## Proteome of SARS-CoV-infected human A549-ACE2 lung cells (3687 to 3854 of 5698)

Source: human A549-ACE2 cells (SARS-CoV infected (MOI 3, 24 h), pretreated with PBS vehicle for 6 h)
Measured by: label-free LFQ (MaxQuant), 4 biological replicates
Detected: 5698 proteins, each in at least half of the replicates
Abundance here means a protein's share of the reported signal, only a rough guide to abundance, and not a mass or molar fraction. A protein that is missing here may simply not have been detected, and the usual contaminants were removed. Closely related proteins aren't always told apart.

{"gene": "OTULIN", "organism": "Homo sapiens", "abundance (ppm)": 27, "seen in": "4/4"}
{"gene": "SLC39A6", "organism": "Homo sapiens", "abundance (ppm)": 27, "seen in": "4/4"}
{"gene": "HS2ST1", "organism": "Homo sapiens", "abundance (ppm)": 27, "seen in": "4/4"}
{"gene": "GTF3C4", "organism": "Homo sapiens", "abundance (ppm)": 27, "seen in": "4/4"}
{"gene": "BICD2", "organism": "Homo sapiens", "abundance (ppm)": 27, "seen in": "4/4"}
{"gene": "SLC39A1", "organism": "Homo sapiens", "abundance (ppm)": 27, "seen in": "4/4"}
{"gene": "PACS1", "organism": "Homo sapiens", "abundance (ppm)": 27, "seen in": "4/4"}
{"gene": "GOLGA1", "organism": "Homo sapiens", "abundance (ppm)": 27, "seen in": "4/4"}
{"gene": "CFAP36", "organism": "Homo sapiens", "abundance (ppm)": 27, "seen in": "4/4"}
{"gene": "RHBDD2", "organism": "Homo sapiens", "abundance (ppm)": 27, "seen in": "4/4"}
{"gene": "BTAF1", "organism": "Homo sapiens", "abundance (ppm)": 27, "seen in": "4/4"}
{"gene": "ALG5", "organism": "Homo sapiens", "abundance (ppm)": 27, "seen in": "4/4"}
{"gene": "DIS3L2", "organism": "Homo sapiens", "abundance (ppm)": 27, "seen in": "4/4"}
{"gene": "KDM5C", "organism": "Homo sapiens", "abundance (ppm)": 27, "seen in": "4/4"}
{"gene": "WDR26", "organism": "Homo sapiens", "abundance (ppm)": 27, "seen in": "4/4"}
{"gene": "METTL16", "organism": "Homo sapiens", "abundance (ppm)": 27, "seen in": "4/4"}
{"gene": "MAP7D1", "organism": "Homo sapiens", "abundance (ppm)": 27, "seen in": "4/4"}
{"gene": "NFIC", "organism": "Homo sapiens", "abundance (ppm)": 27, "seen in": "4/4"}
{"gene": "SMIM12", "organism": "Homo sapiens", "abundance (ppm)": 27, "seen in": "4/4"}
{"gene": "YTHDC2", "organism": "Homo sapiens", "abundance (ppm)": 27, "seen in": "4/4"}
{"gene": "BCAP29", "organism": "Homo sapiens", "abundance (ppm)": 27, "seen in": "4/4"}
{"gene": "HEBP2", "organism": "Homo sapiens", "abundance (ppm)": 27, "seen in": "4/4"}
{"gene": "C11orf98", "organism": "Homo sapiens", "abundance (ppm)": 27, "seen in": "4/4"}
{"gene": "INTS13", "organism": "Homo sapiens", "abundance (ppm)": 27, "seen in": "4/4"}
{"gene": "EIPR1", "organism": "Homo sapiens", "abundance (ppm)": 27, "seen in": "4/4"}
{"gene": "ABRAXAS2", "organism": "Homo sapiens", "abundance (ppm)": 27, "seen in": "4/4"}
{"gene": "UBE2E2", "organism": "Homo sapiens", "abundance (ppm)": 27, "seen in": "4/4"}
{"gene": "SUN1", "organism": "Homo sapiens", "abundance (ppm)": 27, "seen in": "4/4"}
{"gene": "ANLN", "organism": "Homo sapiens", "abundance (ppm)": 27, "seen in": "4/4"}
{"gene": "ANKRD54", "organism": "Homo sapiens", "abundance (ppm)": 27, "seen in": "4/4"}
{"gene": "OGA", "organism": "Homo sapiens", "abundance (ppm)": 27, "seen in": "4/4"}
{"gene": "MAP3K20", "organism": "Homo sapiens", "abundance (ppm)": 27, "seen in": "4/4"}
{"gene": "PAK1IP1", "organism": "Homo sapiens", "abundance (ppm)": 27, "seen in": "4/4"}
{"gene": "KDM2A", "organism": "Homo sapiens", "abundance (ppm)": 27, "seen in": "4/4"}
{"gene": "AURKB", "organism": "Homo sapiens", "abundance (ppm)": 27, "seen in": "4/4"}
{"gene": "ARFGEF2", "organism": "Homo sapiens", "abundance (ppm)": 27, "seen in": "4/4"}
{"gene": "FYCO1", "organism": "Homo sapiens", "abundance (ppm)": 27, "seen in": "4/4"}
{"gene": "TLE1", "organism": "Homo sapiens", "abundance (ppm)": 27, "seen in": "4/4"}
{"gene": "UTP25", "organism": "Homo sapiens", "abundance (ppm)": 27, "seen in": "4/4"}
{"gene": "KIFC3", "organism": "Homo sapiens", "abundance (ppm)": 27, "seen in": "4/4"}
{"gene": "MBP", "organism": "Homo sapiens", "abundance (ppm)": 27, "seen in": "4/4"}
{"gene": "DUS2", "organism": "Homo sapiens", "abundance (ppm)": 27, "seen in": "4/4"}
{"gene": "DDX51", "organism": "Homo sapiens", "abundance (ppm)": 27, "seen in": "4/4"}
{"gene": "PPFIA1", "organism": "Homo sapiens", "abundance (ppm)": 27, "seen in": "4/4"}
{"gene": "ARK2N", "organism": "Homo sapiens", "abundance (ppm)": 27, "seen in": "4/4"}
{"gene": "NIPSNAP3A", "organism": "Homo sapiens", "abundance (ppm)": 27, "seen in": "4/4"}
{"gene": "IFI35", "organism": "Homo sapiens", "abundance (ppm)": 27, "seen in": "4/4"}
{"gene": "TTC4", "organism": "Homo sapiens", "abundance (ppm)": 27, "seen in": "4/4"}
{"gene": "DDX41", "organism": "Homo sapiens", "abundance (ppm)": 27, "seen in": "4/4"}
{"gene": "TRUB1", "organism": "Homo sapiens", "abundance (ppm)": 27, "seen in": "4/4"}
{"gene": "RPS6KA1", "organism": "Homo sapiens", "abundance (ppm)": 27, "seen in": "4/4"}
{"gene": "LENG8", "organism": "Homo sapiens", "abundance (ppm)": 27, "seen in": "4/4"}
{"gene": "INPPL1", "organism": "Homo sapiens", "abundance (ppm)": 27, "seen in": "4/4"}
{"gene": "PJA2", "organism": "Homo sapiens", "abundance (ppm)": 27, "seen in": "4/4"}
{"gene": "MED16", "organism": "Homo sapiens", "abundance (ppm)": 27, "seen in": "4/4"}
{"gene": "ANKRD52", "organism": "Homo sapiens", "abundance (ppm)": 27, "seen in": "4/4"}
{"gene": "POLR2G", "organism": "Homo sapiens", "abundance (ppm)": 27, "seen in": "4/4"}
{"gene": "IMP4", "organism": "Homo sapiens", "abundance (ppm)": 27, "seen in": "4/4"}
{"gene": "RAB5A", "organism": "Homo sapiens", "abundance (ppm)": 27, "seen in": "4/4"}
{"gene": "TPRG1L", "organism": "Homo sapiens", "abundance (ppm)": 27, "seen in": "4/4"}
{"gene": "STRIP1", "organism": "Homo sapiens", "abundance (ppm)": 27, "seen in": "4/4"}
{"gene": "FOXK2", "organism": "Homo sapiens", "abundance (ppm)": 27, "seen in": "4/4"}
{"gene": "ANKRD28", "organism": "Homo sapiens", "abundance (ppm)": 27, "seen in": "4/4"}
{"gene": "STAU2", "organism": "Homo sapiens", "abundance (ppm)": 27, "seen in": "4/4"}
{"gene": "RIOX1", "organism": "Homo sapiens", "abundance (ppm)": 27, "seen in": "4/4"}
{"gene": "PRPF38A", "organism": "Homo sapiens", "abundance (ppm)": 27, "seen in": "4/4"}
{"gene": "YEATS4", "organism": "Homo sapiens", "abundance (ppm)": 27, "seen in": "4/4"}
{"gene": "MT-ND4", "organism": "Homo sapiens", "abundance (ppm)": 27, "seen in": "4/4"}
{"gene": "TERF2IP", "organism": "Homo sapiens", "abundance (ppm)": 27, "seen in": "4/4"}
{"gene": "FXN", "organism": "Homo sapiens", "abundance (ppm)": 27, "seen in": "3/4"}
{"gene": "CPT2", "organism": "Homo sapiens", "abundance (ppm)": 27, "seen in": "4/4"}
{"gene": "APIP", "organism": "Homo sapiens", "abundance (ppm)": 27, "seen in": "4/4"}
{"gene": "ZFAND6", "organism": "Homo sapiens", "abundance (ppm)": 26, "seen in": "4/4"}
{"gene": "USP22", "organism": "Homo sapiens", "abundance (ppm)": 26, "seen in": "4/4"}
{"gene": "SP1", "organism": "Homo sapiens", "abundance (ppm)": 26, "seen in": "4/4"}
{"gene": "CBFB", "organism": "Homo sapiens", "abundance (ppm)": 26, "seen in": "4/4"}
{"gene": "PTPN2", "organism": "Homo sapiens", "abundance (ppm)": 26, "seen in": "4/4"}
{"gene": "YBEY", "organism": "Homo sapiens", "abundance (ppm)": 26, "seen in": "2/4"}
{"gene": "RANBP6", "organism": "Homo sapiens", "abundance (ppm)": 26, "seen in": "3/4"}
{"gene": "FAM98C", "organism": "Homo sapiens", "abundance (ppm)": 26, "seen in": "4/4"}
{"gene": "PINX1", "organism": "Homo sapiens", "abundance (ppm)": 26, "seen in": "4/4"}
{"gene": "POLR3D", "organism": "Homo sapiens", "abundance (ppm)": 26, "seen in": "4/4"}
{"gene": "N", "organism": "Severe acute respiratory syndrome coronavirus 2", "abundance (ppm)": 26, "seen in": "4/4"}
{"gene": "THOC7", "organism": "Homo sapiens", "abundance (ppm)": 26, "seen in": "4/4"}
{"gene": "MIS12", "organism": "Homo sapiens", "abundance (ppm)": 26, "seen in": "4/4"}
{"gene": "PPFIBP1", "organism": "Homo sapiens", "abundance (ppm)": 26, "seen in": "4/4"}
{"gene": "ZC3HC1", "organism": "Homo sapiens", "abundance (ppm)": 26, "seen in": "4/4"}
{"gene": "ZWILCH", "organism": "Homo sapiens", "abundance (ppm)": 26, "seen in": "4/4"}
{"gene": "ORC2", "organism": "Homo sapiens", "abundance (ppm)": 26, "seen in": "4/4"}
{"gene": "BNIP2/ATCAY", "organism": "Homo sapiens", "abundance (ppm)": 26, "seen in": "3/4"}
{"gene": "TMEM263", "organism": "Homo sapiens", "abundance (ppm)": 26, "seen in": "4/4"}
{"gene": "CNOT7", "organism": "Homo sapiens", "abundance (ppm)": 26, "seen in": "4/4"}
{"gene": "CENPB", "organism": "Homo sapiens", "abundance (ppm)": 26, "seen in": "4/4"}
{"gene": "DCXR", "organism": "Homo sapiens", "abundance (ppm)": 26, "seen in": "4/4"}
{"gene": "PNMA2", "organism": "Homo sapiens", "abundance (ppm)": 26, "seen in": "4/4"}
{"gene": "POLR1F", "organism": "Homo sapiens", "abundance (ppm)": 26, "seen in": "4/4"}
{"gene": "TAF10", "organism": "Homo sapiens", "abundance (ppm)": 26, "seen in": "4/4"}
{"gene": "ATP6AP2", "organism": "Homo sapiens", "abundance (ppm)": 26, "seen in": "4/4"}
{"gene": "CC2D1B", "organism": "Homo sapiens", "abundance (ppm)": 26, "seen in": "4/4"}
{"gene": "CASK", "organism": "Homo sapiens", "abundance (ppm)": 26, "seen in": "4/4"}
{"gene": "RIPK1", "organism": "Homo sapiens", "abundance (ppm)": 26, "seen in": "4/4"}
{"gene": "HPS6", "organism": "Homo sapiens", "abundance (ppm)": 26, "seen in": "4/4"}
{"gene": "TACC3", "organism": "Homo sapiens", "abundance (ppm)": 26, "seen in": "4/4"}
{"gene": "SDSL", "organism": "Homo sapiens", "abundance (ppm)": 26, "seen in": "4/4"}
{"gene": "MRTFB", "organism": "Homo sapiens", "abundance (ppm)": 26, "seen in": "4/4"}
{"gene": "NADK2", "organism": "Homo sapiens", "abundance (ppm)": 26, "seen in": "4/4"}
{"gene": "LRRC20", "organism": "Homo sapiens", "abundance (ppm)": 26, "seen in": "4/4"}
{"gene": "SLC44A1", "organism": "Homo sapiens", "abundance (ppm)": 26, "seen in": "4/4"}
{"gene": "TMEM9B", "organism": "Homo sapiens", "abundance (ppm)": 26, "seen in": "4/4"}
{"gene": "TFE3", "organism": "Homo sapiens", "abundance (ppm)": 26, "seen in": "4/4"}
{"gene": "SPAST", "organism": "Homo sapiens", "abundance (ppm)": 26, "seen in": "4/4"}
{"gene": "DOCK7", "organism": "Homo sapiens", "abundance (ppm)": 26, "seen in": "4/4"}
{"gene": "RRAGC/RRAGD", "organism": "Homo sapiens", "abundance (ppm)": 26, "seen in": "4/4"}
{"gene": "DNAJC1", "organism": "Homo sapiens", "abundance (ppm)": 26, "seen in": "4/4"}
{"gene": "MANBAL", "organism": "Homo sapiens", "abundance (ppm)": 26, "seen in": "4/4"}
{"gene": "EML1", "organism": "Homo sapiens", "abundance (ppm)": 26, "seen in": "4/4"}
{"gene": "DAGLB", "organism": "Homo sapiens", "abundance (ppm)": 26, "seen in": "4/4"}
{"gene": "ZNF598", "organism": "Homo sapiens", "abundance (ppm)": 26, "seen in": "4/4"}
{"gene": "HAVCR1", "organism": "Homo sapiens", "abundance (ppm)": 26, "seen in": "4/4"}
{"gene": "PPT1", "organism": "Homo sapiens", "abundance (ppm)": 26, "seen in": "4/4"}
{"gene": "LTV1", "organism": "Homo sapiens", "abundance (ppm)": 26, "seen in": "4/4"}
{"gene": "NEMF", "organism": "Homo sapiens", "abundance (ppm)": 26, "seen in": "4/4"}
{"gene": "PSMG3", "organism": "Homo sapiens", "abundance (ppm)": 26, "seen in": "4/4"}
{"gene": "PALS1", "organism": "Homo sapiens", "abundance (ppm)": 26, "seen in": "4/4"}
{"gene": "GDE1", "organism": "Homo sapiens", "abundance (ppm)": 26, "seen in": "4/4"}
{"gene": "SMG8", "organism": "Homo sapiens", "abundance (ppm)": 26, "seen in": "4/4"}
{"gene": "MGAT2", "organism": "Homo sapiens", "abundance (ppm)": 26, "seen in": "4/4"}
{"gene": "DCTD", "organism": "Homo sapiens", "abundance (ppm)": 26, "seen in": "4/4"}
{"gene": "TOMM34", "organism": "Homo sapiens", "abundance (ppm)": 26, "seen in": "4/4"}
{"gene": "ERC1", "organism": "Homo sapiens", "abundance (ppm)": 26, "seen in": "4/4"}
{"gene": "KPNA6", "organism": "Homo sapiens", "abundance (ppm)": 26, "seen in": "4/4"}
{"gene": "SFXN4", "organism": "Homo sapiens", "abundance (ppm)": 26, "seen in": "4/4"}
{"gene": "ZWINT", "organism": "Homo sapiens", "abundance (ppm)": 26, "seen in": "4/4"}
{"gene": "CTSA", "organism": "Homo sapiens", "abundance (ppm)": 26, "seen in": "4/4"}
{"gene": "ACY1", "organism": "Homo sapiens", "abundance (ppm)": 26, "seen in": "4/4"}
{"gene": "TTF2", "organism": "Homo sapiens", "abundance (ppm)": 26, "seen in": "4/4"}
{"gene": "SAMD4B", "organism": "Homo sapiens", "abundance (ppm)": 26, "seen in": "4/4"}
{"gene": "NECAP2", "organism": "Homo sapiens", "abundance (ppm)": 26, "seen in": "4/4"}
{"gene": "AMIGO2", "organism": "Homo sapiens", "abundance (ppm)": 26, "seen in": "4/4"}
{"gene": "SUZ12", "organism": "Homo sapiens", "abundance (ppm)": 26, "seen in": "4/4"}
{"gene": "LSR", "organism": "Homo sapiens", "abundance (ppm)": 26, "seen in": "4/4"}
{"gene": "TRIM32", "organism": "Homo sapiens", "abundance (ppm)": 26, "seen in": "4/4"}
{"gene": "CHMP6", "organism": "Homo sapiens", "abundance (ppm)": 26, "seen in": "4/4"}
{"gene": "TOR4A", "organism": "Homo sapiens", "abundance (ppm)": 26, "seen in": "4/4"}
{"gene": "PRIM2", "organism": "Homo sapiens", "abundance (ppm)": 26, "seen in": "4/4"}
{"gene": "EHD3", "organism": "Homo sapiens", "abundance (ppm)": 26, "seen in": "4/4"}
{"gene": "ITPK1", "organism": "Homo sapiens", "abundance (ppm)": 26, "seen in": "4/4"}
{"gene": "SCAF1", "organism": "Homo sapiens", "abundance (ppm)": 26, "seen in": "4/4"}
{"gene": "MED15", "organism": "Homo sapiens", "abundance (ppm)": 26, "seen in": "4/4"}
{"gene": "RIDA", "organism": "Homo sapiens", "abundance (ppm)": 26, "seen in": "4/4"}
{"gene": "CHD1", "organism": "Homo sapiens", "abundance (ppm)": 26, "seen in": "4/4"}
{"gene": "COQ6", "organism": "Homo sapiens", "abundance (ppm)": 26, "seen in": "4/4"}
{"gene": "ATAD2", "organism": "Homo sapiens", "abundance (ppm)": 26, "seen in": "4/4"}
{"gene": "DECR2", "organism": "Homo sapiens", "abundance (ppm)": 26, "seen in": "4/4"}
{"gene": "UIMC1", "organism": "Homo sapiens", "abundance (ppm)": 26, "seen in": "4/4"}
{"gene": "LEMD3", "organism": "Homo sapiens", "abundance (ppm)": 26, "seen in": "4/4"}
{"gene": "WDR3", "organism": "Homo sapiens", "abundance (ppm)": 26, "seen in": "4/4"}
{"gene": "CIAO2A", "organism": "Homo sapiens", "abundance (ppm)": 25, "seen in": "4/4"}
{"gene": "PDIA5", "organism": "Homo sapiens", "abundance (ppm)": 25, "seen in": "4/4"}
{"gene": "OTUD4", "organism": "Homo sapiens", "abundance (ppm)": 25, "seen in": "4/4"}
{"gene": "LYPLAL1", "organism": "Homo sapiens", "abundance (ppm)": 25, "seen in": "4/4"}
{"gene": "ITM2C", "organism": "Homo sapiens", "abundance (ppm)": 25, "seen in": "4/4"}
{"gene": "PPP4R3A", "organism": "Homo sapiens", "abundance (ppm)": 25, "seen in": "4/4"}
{"gene": "PGM2L1", "organism": "Homo sapiens", "abundance (ppm)": 25, "seen in": "4/4"}
{"gene": "NAPG", "organism": "Homo sapiens", "abundance (ppm)": 25, "seen in": "4/4"}
{"gene": "ZNF384", "organism": "Homo sapiens", "abundance (ppm)": 25, "seen in": "4/4"}
{"gene": "ECHDC1", "organism": "Homo sapiens", "abundance (ppm)": 25, "seen in": "4/4"}
{"gene": "C2orf49", "organism": "Homo sapiens", "abundance (ppm)": 25, "seen in": "4/4"}